## Mitochondrial genome maintenance protein MGM101 (MGM101), Saccharomyces cerevisiae [P32787]

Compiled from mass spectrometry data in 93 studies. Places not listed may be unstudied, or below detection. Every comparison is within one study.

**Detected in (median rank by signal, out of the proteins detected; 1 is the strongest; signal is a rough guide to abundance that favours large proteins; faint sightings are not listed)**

- meiotic cells; #890 of 2600 (1 study)
- cultured cells; #1000 of 3200 (74 studies, middle half 830 to 1200)
- colonies; #930 of 2500 (1 study)

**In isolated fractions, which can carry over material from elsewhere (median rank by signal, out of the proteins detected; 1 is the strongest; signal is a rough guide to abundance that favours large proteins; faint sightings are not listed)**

- cultured cells, mitochondria; #290 of 2600 (7 studies, 84 to 490)
- cultured cells, 1,000 g pellet; #400 of 3900 (1 study)
- cultured cells, 3,000 g pellet; #410 of 3900 (1 study)
- cultured cells, chromatin; #430 of 4300 (2 studies, 220 to 650)
- cultured cells, nucleus; #430 of 3300 (1 study)
- cultured cells, vacuoles; #500 of 2100 (1 study)
- cultured cells, ribosomes; #510 of 1900 (1 study)
- cultured cells, crude membranes; #890 of 3500 (1 study)
- cultured cells, insoluble fraction; #880 of 3000 (2 studies, 810 to 950)
- cultured cells, 6,000 g pellet; #1100 of 4000 (1 study)

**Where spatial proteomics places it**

- mitochondrion; yeast cells

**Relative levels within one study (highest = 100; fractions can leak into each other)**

- fractions of cultured cells: crude membranes 100, whole 50, carbonate-washed membranes 28, ER membranes, Rtn1 immunoisolation 11
- fractions of cultured cells: 100 kDa filter retentate 100, 30 kDa filter retentate 64, 50 kDa filter retentate 37
- fractions of cultured cells: 1,000 g pellet 100, 3,000 g pellet 98, 6,000 g pellet 23

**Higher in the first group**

- Saccharomyces cerevisiae cells | ethanol vs glucose as carbon source, wild type | 1.6× (n=4)

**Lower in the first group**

- chromatin fraction of alpha-factor G1-arrested Saccharomyces cerevisiae cells | Zeocin vs untreated, in wild-type cells | 3.2× (n=3)
- clarified lysate of Saccharomyces cerevisiae BY4742 cells from log-phase culture | desiccated and rehydrated soluble fraction vs total lysate | 2.1× (n=3)
- haploid Saccharomyces cerevisiae cells grown in SCD medium | prior heat shock vs no heat shock, 1 h glucose starvation with antimycin A | 1.5× (n=4)
- mitochondria isolated from Saccharomyces cerevisiae YPH499 cells | 37 °C vs 23 °C in wild type | 2.4× (n=4)

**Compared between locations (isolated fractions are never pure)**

- Saccharomyces cerevisiae cells expressing Elo3 bait grown in SCD complete medium | Elo3-isolated ER membranes vs whole cell lysate | 2.4× lower (n=3)
- Saccharomyces cerevisiae cells expressing Rtn1 bait grown in SCD complete medium | Rtn1-isolated ER membranes vs whole cell lysate | 1.9× lower (n=3)

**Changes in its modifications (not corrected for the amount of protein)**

- S71 phosphorylation (P32787): Saccharomyces cerevisiae wild-type cells grown in synthetic dextrose complete medium | nitrogen starvation vs exponential growth, wild type | 1.7× lower (n=6)
- T76 phosphorylation (P32787): Saccharomyces cerevisiae wild-type cells grown in synthetic dextrose complete medium | nitrogen starvation vs exponential growth, wild type | 1.9× lower (n=6)